Pex3 (Peroxisomal biogenesis factor 3), Rattus norvegicus

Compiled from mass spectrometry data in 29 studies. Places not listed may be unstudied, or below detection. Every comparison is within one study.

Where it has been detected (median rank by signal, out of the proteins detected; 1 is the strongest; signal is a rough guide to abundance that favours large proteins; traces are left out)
  cultured neuronal cells: no. 1600 of 6300 (1 study)
  INS-1 cells: no. 1600 of 4600 (1 study)
  INS-1 832/13 cells: no. 1800 of 3200 (1 study)
  spermatocytes: no. 2100 of 4300 (1 study)
  astrocytes: no. 2000 of 3700 (1 study)
  PC12 cells: no. 2100 of 3600 (1 study)
  spermatids: no. 2300 of 4200 (1 study)
  liver: no. 2400 of 4400 (4 studies, 1500 to 3600)
  testis: no. 1900 of 2900 (3 studies, 1800 to 2100)
  kidney: no. 3300 of 6500 (2 studies, 1700 to 5000)
  heart: no. 3200 of 5500 (2 studies, 1900 to 4400)
  left ventricle: no. 3200 of 5400 (1 study)
  INS-1E cells: no. 4500 of 10000 (1 study)
  cortical neurons: no. 3100 of 4700 (1 study)
  spinal cord: no. 3500 of 5500 (2 studies, 2800 to 4300)
  NR8383 cells: no. 3900 of 6000 (1 study)
  kidney tubules: no. 4100 of 5900 (1 study)
  primitive heart tube: no. 4600 of 7100 (1 study)
  hippocampus: no. 5100 of 8500 (2 studies, 4800 to 5300)
  frontal cortex: no. 4500 of 6700 (1 study)

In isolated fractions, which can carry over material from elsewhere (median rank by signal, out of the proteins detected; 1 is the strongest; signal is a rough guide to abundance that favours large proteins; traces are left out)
  L6 myoblasts, membranes: no. 1400 of 6200 (1 study)
  INS-1E cells, membranes: no. 2500 of 9300 (1 study)

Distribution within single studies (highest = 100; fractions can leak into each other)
  left ventricle 100, right ventricle 52, left atrium 49, right atrium 42
  kidney 100, testis 68
  fractions of INS-1E cells: membranes 100, whole 39, nucleus 18

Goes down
  7-day myotubes vs undifferentiated myoblasts, in membrane-enriched fraction of rat L6 myoblast cell line differentiated into myotubes: 1.5× (n=3)
  3D spheroid culture vs 2D monolayer culture, in primary cells from DMBA-induced mammary tumours of female Wistar rats, expanded in culture: 1.5× (n=5)

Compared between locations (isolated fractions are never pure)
  membrane fraction vs total lysate, in Rattus norvegicus INS-1E cells: 2× higher (n=3)
  nucleus vs total lysate, in Rattus norvegicus INS-1E cells: 2.2× lower (n=3)
  left atrium vs left ventricle, in heart tissue of rats: 2× lower (n=3)